Protein content of saline-perfused wild-type mouse aorta (1 to 238 of 716)

Male wild-type C57BL/6J mice had their infrarenal aorta perfused with saline, as the sham control for the elastase aneurysm model. Their aortas were cut into eight anatomical segments, and all segments are combined here.

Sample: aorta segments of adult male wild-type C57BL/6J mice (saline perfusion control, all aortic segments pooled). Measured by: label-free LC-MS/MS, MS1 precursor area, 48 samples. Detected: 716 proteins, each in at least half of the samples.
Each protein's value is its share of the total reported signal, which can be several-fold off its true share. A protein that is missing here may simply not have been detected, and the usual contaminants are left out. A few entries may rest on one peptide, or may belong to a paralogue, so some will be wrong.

1. haemaglobin – Alpha globin 1	18%
2. Alb – Albumin	6.8%
3. Tagln – Transgelin	5.5%
4. Vim – Vimentin	3.1%
5. Csrp1 – Cysteine and glycine-rich protein 1	1.5%
6. Hbbt1 – Beta-globin	1.2%
7. Actb – Actin, cytoplasmic 1	1.1%
8. Tagln2 – Transgelin-2	1.1%
9. Gapdh – Glyceraldehyde-3-phosphate dehydrogenase	1.1%
10. Dstn – Destrin	1%
11. Cnn1 – Calponin-1	0.96%
12. Ppia – Peptidyl-prolyl cis-trans isomerase A	0.88%
13. Acta2 – Actin, aortic smooth muscle	0.83%
14. Csrp2 – Cysteine and glycine-rich protein 2	0.78%
15. Eef1a1 – Elongation factor 1-alpha 1	0.76%
16. Vcl – Vinculin	0.65%
17. Lpp – Lipoma-preferred partner homolog	0.62%
18. Hbb-b2 – Hemoglobin subunit beta-2	0.6%
19. Fbln5 – Fibulin-5	0.59%
20. Myl9 – Myosin regulatory light polypeptide 9	0.58%
21. Mfap4 – Microfibril-associated glycoprotein 4	0.54%
22. Atp5f1b – ATP synthase F(1) complex catalytic subunit beta, mitochondrial	0.53%
23. Fabp4 – Fatty acid-binding protein, adipocyte	0.5%
24. Lum – Lumican	0.49%
25. Aoc3 – Amine oxidase [copper-containing] 3	0.48%
26. Ywhaz – 14-3-3 protein zeta/delta	0.46%
27. H4c1 – Histone H4	0.42%
28. Hist1h2bp – Histone H2B type 1-P	0.41%
29. Anxa2 – Annexin A2	0.39%
30. Myh11 – Myosin-11	0.38%
31. Hspb1 – Heat shock protein beta-1	0.38%
32. Zyx – Zyxin	0.37%
33. Apoa1 – Apolipoprotein A-I	0.35%
34. Gsn – Gelsolin	0.35%
35. Fhl1 – Four and a half LIM domains 1, isoform CRA_b	0.34%
36. Serpina3k – Serine protease inhibitor A3K	0.31%
37. Ahsg – Alpha-2-HS-glycoprotein	0.31%
38. Atp5f1a – ATP synthase F(1) complex subunit alpha, mitochondrial	0.3%
39. Eno1 – Alpha-enolase	0.29%
40. Dcn – Decorin	0.29%
41. Ca3 – Carbonic anhydrase 3	0.28%
42. Cavin1 – Caveolae-associated protein 1	0.28%
43. Hspa8 – Heat shock cognate 71 kDa protein	0.27%
44. Pfn1 – Profilin-1	0.27%
45. Lmna – Prelamin-A/C	0.26%
46. Col18a1 – Collagen alpha-1(XVIII) chain	0.26%
47. Aco2 – Aconitate hydratase, mitochondrial	0.26%
48. Lgals1 – Galectin-1	0.26%
49. Ehd2 – EH domain-containing protein 2	0.25%
50. Bgn – Biglycan	0.24%
51. Cfl1 – Cofilin-1	0.24%
52. Crip2 – Cysteine-rich protein 2	0.24%
53. Anxa5 – Annexin A5	0.24%
54. Arhgdia – Rho GDP-dissociation inhibitor 1	0.23%
55. H3-5 – Histone H3.3C	0.23%
56. Ahnak – Protein Ahnak	0.23%
57. Wdr1 – WD repeat-containing protein 1	0.23%
58. Prdx1 – Peroxiredoxin-1	0.23%
59. Prdx2 – Peroxiredoxin-2	0.23%
60. Hpx – Hemopexin	0.22%
61. Ltbp4 – Latent-transforming growth factor beta-binding protein 4	0.22%
62. Tubb5 – Tubulin beta-5 chain	0.22%
63. Gstm1 – Glutathione S-transferase Mu 1	0.21%
64. Actn1 – Alpha actinin 1a	0.21%
65. Hspa5 – Endoplasmic reticulum chaperone BiP	0.21%
66. Anxa1 – Annexin A1	0.21%
67. Itgb1 – Integrin beta-1	0.2%
68. Aldoa – Fructose-bisphosphate aldolase	0.2%
69. Hsp90ab1 – Heat shock protein HSP 90-beta	0.2%
70. Pdlim1 – PDZ and LIM domain protein 1	0.2%
71. Serpina1e – Alpha-1-antitrypsin 1-5	0.2%
72. Mylk – Myosin light chain kinase, smooth muscle	0.19%
73. Rps27a – Ubiquitin-ribosomal protein eS31 fusion protein	0.19%
74. Pdia3 – Protein disulfide-isomerase A3	0.19%
75. Ttr – Transthyretin	0.19%
76. Hist2h2aa1 – Histone H2A type 2-A	0.19%
77. Dpysl2 – Dihydropyrimidinase-related protein 2	0.18%
78. Mdh2 – Malate dehydrogenase, mitochondrial	0.18%
79. Tuba4a – Tubulin alpha-4A chain	0.18%
80. Tln1 – Talin-1	0.18%
81. Tpi1 – Triosephosphate isomerase	0.18%
82. Tkt – Transketolase	0.18%
83. Tf – Serotransferrin	0.18%
84. Pgam1 – Phosphoglycerate mutase 1	0.18%
85. Aldh2 – Aldehyde dehydrogenase, mitochondrial	0.18%
86. Gstp1 – Glutathione S-transferase P 1	0.17%
87. P4hb – Protein disulfide-isomerase	0.17%
88. Pdlim7 – PDZ and LIM domain protein 7	0.17%
89. Col1a2 – Collagen alpha-2(I) chain	0.16%
90. Ywhae – 14-3-3 protein epsilon	0.16%
91. Smtn – Smoothelin	0.16%
92. Mdh1 – Malate dehydrogenase, cytoplasmic	0.16%
93. Cnn3 – Calponin-3	0.15%
94. Calr – Calreticulin	0.15%
95. Cap1 – Adenylyl cyclase-associated protein 1	0.15%
96. Mfge8 – Lactadherin	0.15%
97. Tubb4b – Tubulin beta-4B chain	0.15%
98. Hp – Haptoglobin	0.14%
99. Fblim1 – Filamin-binding LIM protein 1	0.14%
100. Acaa2 – 3-ketoacyl-CoA thiolase, mitochondrial	0.14%
101. Fgg – Fibrinogen gamma chain	0.14%
102. Prelp – Prolargin	0.14%
103. Hspd1 – 60 kDa heat shock protein, mitochondrial	0.14%
104. Col1a1 – Collagen alpha-1(I) chain	0.14%
105. H1-4 – Histone H1.4	0.14%
106. Pdlim3 – PDZ and LIM domain protein 3	0.13%
107. Oxct1 – Succinyl-CoA:3-ketoacid coenzyme A transferase 1, mitochondrial	0.13%
108. Tns1 – Tensin-1	0.13%
109. Lmcd1 – LIM and cysteine-rich domains protein 1	0.13%
110. Col6a1 – Collagen alpha-1(VI) chain	0.13%
111. Pgk1 – Phosphoglycerate kinase 1	0.13%
112. Txn – Thioredoxin	0.13%
113. Hspg2 – Basement membrane-specific heparan sulfate proteoglycan core protein	0.13%
114. Actn4 – Alpha-actinin-4	0.12%
115. Cox6a1 – Cytochrome c oxidase subunit 6A, mitochondrial	0.12%
116. Ywhaq – 14-3-3 protein theta	0.12%
117. Hsp90b1 – Endoplasmin	0.12%
118. Pgm5 – Phosphoglucomutase-like protein 5	0.12%
119. Sod3 – Extracellular superoxide dismutase [Cu-Zn]	0.12%
120. Serpinh1 – Serpin H1	0.11%
121. H1-3 – Histone H1.3	0.11%
122. Etfa – Electron transfer flavoprotein subunit alpha, mitochondrial	0.11%
123. S100a6 – Protein S100-A6	0.11%
124. Hist1h2ab – Histone H2A type 1	0.11%
125. Uqcrc1 – Cytochrome b-c1 complex subunit 1, mitochondrial	0.11%
126. Col6a2 – Collagen alpha-2(VI) chain	0.1%
127. Cdh13 – Cadherin-13	0.1%
128. Fmo2 – Dimethylaniline monooxygenase [N-oxide-forming] 2	0.1%
129. Etfb – Electron transfer flavoprotein subunit beta	0.1%
130. Hint1 – Adenosine 5'-monophosphoramidase HINT1	0.1%
131. Msn – Moesin	0.1%
132. Cald1 – Protein Cald1	0.1%
133. Acat1 – Acetyl-CoA acetyltransferase, mitochondrial	0.099%
134. Gpi – Glucose-6-phosphate isomerase	0.099%
135. Ca2 – Carbonic anhydrase 2	0.098%
136. Fgb – Fibrinogen beta chain	0.098%
137. Mug1 – Murinoglobulin-1	0.096%
138. Crip1 – Cysteine-rich protein 1	0.096%
139. Fn1 – Fibronectin	0.095%
140. Ogn – Mimecan	0.095%
141. Aebp1 – Adipocyte enhancer-binding protein 1	0.093%
142. Ptgis – Prostacyclin synthase	0.092%
143. Tgfb1i1 – Transforming growth factor beta-1-induced transcript 1 protein	0.092%
144. Gdi2 – Rab GDP dissociation inhibitor beta	0.087%
145. C3 – Complement C3	0.087%
146. Hadhb – Trifunctional enzyme subunit beta, mitochondrial	0.086%
147. Cs – Citrate synthase, mitochondrial	0.086%
148. Sh3bgrl3 – SH3 domain-binding glutamic acid-rich-like protein 3	0.086%
149. Cav1 – Caveolin-1	0.085%
150. Itga8 – Integrin alpha-8	0.085%
151. Park7 – Parkinson disease protein 7 homolog	0.084%
152. Ywhah – 14-3-3 protein eta	0.084%
153. Cox4i1 – Cytochrome c oxidase subunit 4 isoform 1, mitochondrial	0.083%
154. Aldh6a1 – Methylmalonate-semialdehyde/malonate-semialdehyde dehydrogenase [acylating], mitochondrial	0.082%
155. Plin4 – Perilipin-4	0.082%
156. Hadha – Trifunctional enzyme subunit alpha, mitochondrial	0.082%
157. Acadl – Long-chain specific acyl-CoA dehydrogenase, mitochondrial	0.082%
158. Esd – S-formylglutathione hydrolase	0.081%
159. Cox5a – Cytochrome c oxidase subunit 5A, mitochondrial	0.081%
160. Bcam – Basal cell adhesion molecule	0.081%
161. S100a10 – Protein S100-A10	0.08%
162. Acadm – Medium-chain specific acyl-CoA dehydrogenase, mitochondrial	0.08%
163. Fasn – Fatty acid synthase	0.08%
164. Cltc – Clathrin heavy chain	0.079%
165. Ywhag – 14-3-3 protein gamma	0.078%
166. Eef2 – Elongation factor 2	0.078%
167. Uchl1 – Ubiquitin carboxyl-terminal hydrolase isozyme L1	0.078%
168. S100a11 – Protein S100-A11	0.077%
169. Hspe1 – 10 kDa heat shock protein, mitochondrial	0.077%
170. Tuba1c – Tubulin alpha-1C chain	0.077%
171. Fermt2 – Fermitin family homolog 2	0.076%
172. Mtco2 – Cytochrome c oxidase subunit 2	0.075%
173. Capn2 – Calpain-2 catalytic subunit	0.074%
174. Rplp1 – Large ribosomal subunit protein P1	0.073%
175. Sh3bgrl – Adapter Sh3bgrl	0.071%
176. Apoa4 – Apolipoprotein A-IV	0.071%
177. Tgm2 – Protein-glutamine gamma-glutamyltransferase 2	0.071%
178. Gc – Vitamin D-binding protein	0.071%
179. Hnrnpk – Heterogeneous nuclear ribonucleoprotein K	0.07%
180. Aspn – Asporin	0.069%
181. Glud1 – Glutamate dehydrogenase 1, mitochondrial	0.068%
182. Vcp – Transitional endoplasmic reticulum ATPase	0.068%
183. Fga – Fibrinogen alpha chain	0.068%
184. Cd200 – OX-2 membrane glycoprotein	0.068%
185. Ldha – L-lactate dehydrogenase	0.068%
186. Gpx1 – Glutathione peroxidase 1	0.067%
187. Suclg1 – Succinate--CoA ligase [ADP/GDP-forming] subunit alpha, mitochondrial	0.067%
188. Ilk – Scaffold protein ILK	0.066%
189. Cyb5r3 – NADH-cytochrome b5 reductase 3	0.066%
190. Ckb – Creatine kinase B-type	0.066%
191. Actr2 – Actin-related protein 2	0.066%
192. Ogdh – 2-oxoglutarate dehydrogenase complex component E1	0.064%
193. Hsp90aa1 – Heat shock protein HSP 90-alpha	0.064%
194. Decr1 – 2,4-dienoyl-CoA reductase [(3E)-enoyl-CoA-producing], mitochondrial	0.064%
195. Eci1 – Enoyl-CoA delta isomerase 1, mitochondrial	0.064%
196. Fbn1 – Fibrillin-1	0.064%
197. Hnrnpl – Heterogeneous nuclear ribonucleoprotein L	0.064%
198. Uqcrc2 – Cytochrome b-c1 complex subunit 2, mitochondrial	0.064%
199. Hadh – Hydroxyacyl-coenzyme A dehydrogenase, mitochondrial	0.063%
200. Uqcrb – Cytochrome b-c1 complex subunit 7	0.063%
201. Eif5a – Eukaryotic translation initiation factor 5A-1	0.063%
202. Cnn2 – Calponin-2	0.063%
203. Clu – Clusterin	0.062%
204. Cavin3 – Caveolae-associated protein 3	0.062%
205. Serpinc1 – Antithrombin-III	0.062%
206. Vdac1 – Non-selective voltage-gated ion channel VDAC1	0.061%
207. Rpsa – Small ribosomal subunit protein uS2	0.061%
208. Cyb5a – Cytochrome b5	0.06%
209. Idh2 – Isocitrate dehydrogenase [NADP], mitochondrial	0.059%
210. Rac1 – RAS-related C3 botulinum substrate 1, isoform CRA_a	0.059%
211. Gpd1 – Glycerol-3-phosphate dehydrogenase [NAD(+)], cytoplasmic	0.059%
212. Ctsd – Cathepsin D	0.059%
213. Akr1b1 – Aldo-keto reductase family 1 member B1	0.058%
214. Gstm2 – Glutathione S-transferase Mu 2	0.058%
215. Hspa9 – Stress-70 protein, mitochondrial	0.058%
216. Rsu1 – Ras suppressor protein 1	0.058%
217. Mcam – Cell surface glycoprotein MUC18	0.057%
218. Srsf3 – Serine/arginine-rich splicing factor 3	0.057%
219. Dbi – Acyl-CoA-binding protein	0.056%
220. Anxa3 – Annexin A3	0.056%
221. Actr3 – Actin-related protein 3	0.055%
222. H1-0 – Histone H1.0	0.055%
223. Prdx5 – Peroxiredoxin-5, mitochondrial	0.055%
224. Gm9242 – Uncharacterized protein	0.055%
225. Efemp1 – EGF-containing fibulin-like extracellular matrix protein 1	0.055%
226. Acadvl – Very long-chain specific acyl-CoA dehydrogenase, mitochondrial	0.055%
227. Fkbp1a – Peptidyl-prolyl cis-trans isomerase FKBP1A	0.055%
228. Uba1 – Ubiquitin-like modifier-activating enzyme 1	0.054%
229. Pdia6 – Protein disulfide-isomerase A6	0.054%
230. Coro1c – Coronin-1C	0.054%
231. Pura – Transcriptional activator protein Pur-alpha	0.054%
232. Ces1c – Carboxylesterase 1C	0.054%
233. Gnai2 – Guanine nucleotide-binding protein G(i) subunit alpha-2	0.054%
234. Pkm – Pyruvate kinase PKM	0.053%
235. Clic4 – Chloride intracellular channel protein 4	0.053%
236. Tubb4a – Tubulin beta-4A chain	0.053%
237. Atp5f1d – ATP synthase F(1) complex subunit delta, mitochondrial	0.051%
238. Pcbp1 – Poly(rC)-binding protein 1	0.051%

Smooth muscle proteins (transgelin, calponin-1, myosin-11, Myl9) sit alongside elastic-fibre proteins such as fibulin-5 and Mfap4. Blood proteins lead the list. Fabp4 and Aoc3 indicate attached perivascular fat. The 48 replicates are the eight segments from each of only a few mice, not 48 separate animals.